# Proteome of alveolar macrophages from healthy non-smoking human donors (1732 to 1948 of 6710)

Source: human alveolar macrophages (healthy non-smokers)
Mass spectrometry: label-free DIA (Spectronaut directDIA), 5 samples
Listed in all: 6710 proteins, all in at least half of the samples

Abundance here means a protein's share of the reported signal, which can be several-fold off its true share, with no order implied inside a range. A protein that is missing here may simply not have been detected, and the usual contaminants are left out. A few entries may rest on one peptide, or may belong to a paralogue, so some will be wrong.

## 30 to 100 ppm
AP2-associated protein kinase 1 (AAK1)
ATP-binding cassette sub-family E member 1 (ABCE1)
Acyl-coenzyme A thioesterase 8 (ACOT8)
Actin, alpha skeletal muscle (ACTA1)
Type-1 angiotensin II receptor-associated protein (AGTRAP)
S-adenosylhomocysteine hydrolase-like protein 1 (AHCYL1)
AH receptor-interacting protein (AIP)
Aldo-keto reductase family 1 member C1 (AKR1C1)
Aldehyde dehydrogenase family 16 member A1 (ALDH16A1)
Chitobiosyldiphosphodolichol beta-mannosyltransferase (ALG1)
Dolichyl-phosphate beta-glucosyltransferase (ALG5)
Serine/threonine-protein phosphatase 6 regulatory ankyrin repeat subunit B (ANKRD44)
AP-5 complex subunit beta-1 (AP5B1)
AP-5 complex subunit mu-1 (AP5M1)
Amyloid beta A4 precursor protein-binding family B member 1-interacting protein (APBB1IP)
MICOS complex subunit MIC26 (APOO)
DCC-interacting protein 13-alpha (APPL1)
Adenine phosphoribosyltransferase (APRT)
Rho guanine nucleotide exchange factor 6 (ARHGEF6)
ADP-ribosylation factor-like protein 1 (ARL1)
Actin-related protein 2/3 complex subunit 1A (ARPC1A)
Ubiquitin-like-conjugating enzyme ATG3 (ATG3)
Serine-protein kinase ATM (ATM)
ATP synthase F(0) complex subunit j, mitochondrial (ATP5MJ)
Branched-chain alpha-ketoacid dehydrogenase kinase (BCKDK)
3'(2'),5'-bisphosphate nucleotidase 1 (BPNT1)
Transcription factor BTF3 homolog 4 (BTF3L4)
C4b-binding protein alpha chain (C4BPA)
Calcyclin-binding protein (CACYBP)
Multifunctional protein CAD (CAD)
Cysteine--tRNA ligase, cytoplasmic (CARS1)
CD81 antigen (CD81)
CDP-diacylglycerol--inositol 3-phosphatidyltransferase (CDIPT)
Cell adhesion molecule CEACAM5 (CEACAM5)
Charged multivesicular body protein 4b (CHMP4B)
UMP-CMP kinase (CMPK1)
Atypical kinase COQ8A, mitochondrial (COQ8A)
Cathepsin K (CTSK)
Small ribosomal subunit protein mS29 (DAP3)
ATP-dependent RNA helicase DDX18 (DDX18)
Probable ATP-dependent RNA helicase DDX60 (DDX60)
DnaJ homolog subfamily C member 11 (DNAJC11)
Deoxyribonuclease-2-alpha (DNASE2)
Docking protein 3 (DOK3)
Dynein light chain 1, cytoplasmic (DYNLL1)
Enoyl-CoA delta isomerase 2 (ECI2)
Enhancer of mRNA-decapping protein 4 (EDC4)
EH domain-containing protein 1 (EHD1)
Peroxisomal bifunctional enzyme (EHHADH)
Eukaryotic translation initiation factor 3 subunit F (EIF3F)
Eukaryotic translation initiation factor 3 subunit G (EIF3G)
Eukaryotic translation initiation factor 5 (EIF5)
Endoplasmic reticulum membrane protein complex subunit 7 (EMC7)
Mammalian ependymin-related protein 1 (EPDR1)
Enhancer of rudimentary homolog (ERH)
Envoplakin (EVPL)
Exocyst complex component 8 (EXOC8)
Protein FAM114A2 (FAM114A2)
Protein FAM98B (FAM98B)
High affinity immunoglobulin gamma Fc receptor I (FCGR1A)
Ras GTPase-activating protein-binding protein 2 (G3BP2)
GTPase-activating protein and VPS9 domain-containing protein 1 (GAPVD1)
Glutaryl-CoA dehydrogenase, mitochondrial (GCDH)
ADP-ribosylation factor-binding protein GGA1 (GGA1)
GH3 domain-containing protein (GHDC)
GTPase IMAP family member 5 (GIMAP5)
Guanine nucleotide-binding protein subunit alpha-13 (GNA13)
Golgin subfamily A member 2 (GOLGA2)
Glutathione S-transferase theta-1 (GSTT1)
Glycogenin-1 (GYG1)
Histone H3.3 (H3-3A)
Histone deacetylase 1 (HDAC1)
Haloacid dehalogenase-like hydrolase domain-containing 5 (HDHD5)
Hepatocyte growth factor-regulated tyrosine kinase substrate (HGS)
HIG1 domain family member 1A, mitochondrial (HIGD1A)
HLA class II histocompatibility antigen, DM alpha chain (HLA-DMA)
Putative HLA class I histocompatibility antigen, alpha chain H (HLA-H)
High mobility group protein HMG-I/HMG-Y (HMGA1)
Hypoxanthine-guanine phosphoribosyltransferase (HPRT1)
HCLS1-binding protein 3 (HS1BP3)
Serine protease HTRA2, mitochondrial (HTRA2)
Interferon-induced 35 kDa protein (IFI35)
Interferon-induced protein with tetratricopeptide repeats 2 (IFIT2)
Inosine-5'-monophosphate dehydrogenase 1 (IMPDH1)
Ubiquitin-like protein ISG15 (ISG15)
Ragulator complex protein LAMTOR5 (LAMTOR5)
La-related protein 1 (LARP1)
Leucine--tRNA ligase, mitochondrial (LARS2)
Probable D-lactate dehydrogenase, mitochondrial (LDHD)
Lipoma-preferred partner (LPP)
Volume-regulated anion channel subunit LRRC8C (LRRC8C)
Protein mago nashi homolog 2 (MAGOHB)
Mitogen-activated protein kinase 14 (MAPK14)
Mitochondrial antiviral-signaling protein (MAVS)
DNA replication licensing factor MCM4 (MCM4)
MICOS complex subunit MIC13 (MICOS13)
Mixed lineage kinase domain-like protein (MLKL)
Methylmalonic aciduria type A protein, mitochondrial (MMAA)
Double-strand break repair protein MRE11 (MRE11)
Large ribosomal subunit protein mL37 (MRPL37)
Mitochondrial peptide methionine sulfoxide reductase (MSRA)
ATP synthase F(0) complex subunit a (MT-ATP6)
Myb-binding protein 1A (MYBBP1A)
NAD kinase 2, mitochondrial (NADK2)
Nucleosome assembly protein 1-like 1 (NAP1L1)
RNA cytidine acetyltransferase (NAT10)
NADH dehydrogenase [ubiquinone] 1 alpha subcomplex subunit 6 (NDUFA6)
NADH dehydrogenase [ubiquinone] 1 beta subcomplex subunit 5, mitochondrial (NDUFB5)
NADH dehydrogenase [ubiquinone] iron-sulfur protein 5 (NDUFS5)
NADH dehydrogenase [ubiquinone] iron-sulfur protein 8, mitochondrial (NDUFS8)
NADH dehydrogenase [ubiquinone] flavoprotein 3, mitochondrial (NDUFV3)
Cysteine desulfurase (NFS1)
Protein NipSnap homolog 1 (NIPSNAP1)
N-myc-interactor (NMI)
Neuroplastin (NPTN)
RNA cytosine C(5)-methyltransferase NSUN2 (NSUN2)
Cytosolic purine 5'-nucleotidase (NT5C2)
Nuclear pore complex protein Nup107 (NUP107)
Nuclear pore complex protein Nup133 (NUP133)
Nuclear pore complex protein Nup160 (NUP160)
Nuclear pore complex protein Nup214 (NUP214)
2'-5'-oligoadenylate synthase 1 (OAS1)
Oxysterol-binding protein-related protein 8 (OSBPL8)
Serine/threonine-protein kinase OSR1 (OXSR1)
Gamma-parvin (PARVG)
Programmed cell death protein 4 (PDCD4)
Programmed cell death protein 6 (PDCD6)
Pyruvate dehydrogenase protein X component, mitochondrial (PDHX)
[Pyruvate dehydrogenase [acetyl-transferring]]-phosphatase 1, mitochondrial (PDP1)
Pyridoxal-dependent decarboxylase domain-containing protein 1 (PDXDC1)
GPI-anchor transamidase component PIGS (PIGS)
Pinin (PNN)
DNA-directed RNA polymerase II subunit RPB1 (POLR2A)
Inorganic pyrophosphatase (PPA1)
Serine/threonine-protein phosphatase 2A 65 kDa regulatory subunit A beta isoform (PPP2R1B)
Protein arginine N-methyltransferase 1 (PRMT1)
Ribose-phosphate pyrophosphokinase 2 (PRPS2)
Protein PRRC1 (PRRC1)
Peroxiredoxin-like 2A (PRXL2A)
Proteasome subunit beta type-9 (PSMB9)
26S proteasome non-ATPase regulatory subunit 14 (PSMD14)
Proteasome activator complex subunit 3 (PSME3)
Proline-serine-threonine phosphatase-interacting protein 2 (PSTPIP2)
Small ribosomal subunit protein mS39 (PTCD3)
Tyrosine-protein phosphatase non-receptor type 23 (PTPN23)
Transcriptional activator protein Pur-alpha (PURA)
KH domain-containing RNA-binding protein QKI (QKI)
Ras-related protein Rab-12 (RAB12)
Ras-related protein Rab-34 (RAB34)
Rab3 GTPase-activating protein catalytic subunit (RAB3GAP1)
Rab-like protein 6 (RABL6)
RalA-binding protein 1 (RALBP1)
RNA-binding protein 25 (RBM25)
RNA-binding protein 8A (RBM8A)
Retinol dehydrogenase 14 (RDH14)
GTP-binding protein Rheb (RHEB)
Antiviral innate immune response receptor RIG-I (RIGI)
RNA-binding protein RO60 (RO60)
Large ribosomal subunit protein eL43 (RPL37A)
U4/U6.U5 tri-snRNP-associated protein 1 (SART1)
Protein SCO1 homolog, mitochondrial (SCO1)
Stromal cell-derived factor 2-like protein 1 (SDF2L1)
Protein transport protein Sec16A (SEC16A)
Protein transport protein Sec23B (SEC23B)
Protein transport protein Sec61 subunit gamma (SEC61G)
Translocation protein SEC62 (SEC62)
Sideroflexin-1 (SFXN1)
Endophilin-B1 (SH3GLB1)
S-phase kinase-associated protein 1 (SKP1)
Solute carrier family 15 member 3 (SLC15A3)
Mitochondrial dicarboxylate carrier (SLC25A10)
Zinc transporter 7 (SLC30A7)
Schlafen family member 11 (SLFN11)
SRA stem-loop-interacting RNA-binding protein, mitochondrial (SLIRP)
WD40 repeat-containing protein SMU1 (SMU1)
SNARE-associated protein Snapin (SNAPIN)
Beta-1-syntrophin (SNTB1)
Sorting nexin-8 (SNX8)
Sorting nexin-9 (SNX9)
Signal recognition particle 14 kDa protein (SRP14)
Signal recognition particle subunit SRP54 (SRP54)
Signal recognition particle 9 kDa protein (SRP9)
FACT complex subunit SSRP1 (SSRP1)
Signal transducer and activator of transcription 2 (STAT2)
Syntaxin-binding protein 3 (STXBP3)
Small ubiquitin-related modifier 3 (SUMO3)
Transcription elongation factor SPT5 (SUPT5H)
Symplekin (SYMPK)
E3 ubiquitin-protein ligase synoviolin (SYVN1)
Serine/threonine-protein kinase TAO1 (TAOK1)
TAR DNA-binding protein 43 (TARDBP)
TBC1 domain family member 9B (TBC1D9B)
Transducin beta-like protein 2 (TBL2)
Treacle protein (TCOF1)
Transcription factor A, mitochondrial (TFAM)
Thymidine kinase 2, mitochondrial (TK2)
Calcium load-activated calcium channel (TMCO1)
Transmembrane protein 205 (TMEM205)
Tumor necrosis factor alpha-induced protein 2 (TNFAIP2)
TraB domain-containing protein (TRABD)
Trafficking protein particle complex subunit 9 (TRAPPC9)
E3 ubiquitin-protein ligase TRIP12 (TRIP12)
Translin (TSN)
Tubulin alpha-1A chain (TUBA1A)
U2 snRNP-associated SURP motif-containing protein (U2SURP)
SUMO-activating enzyme subunit 2 (UBA2)
Nucleolar transcription factor 1 (UBTF)
Ufm1-specific protease 2 (UFSP2)
Ubiquitin carboxyl-terminal hydrolase 15 (USP15)
Vacuolar protein sorting-associated protein 26B (VPS26B)
Vacuolar protein sorting-associated protein 26C (VPS26C)
Vacuolar protein sorting-associated protein 53 homolog (VPS53)
Vitronectin (VTN)
von Willebrand factor A domain-containing protein 5A (VWA5A)
WD repeat-containing protein 81 (WDR81)
Zinc finger FYVE domain-containing protein 16 (ZFYVE16)
Centromere/kinetochore protein zw10 homolog (ZW10)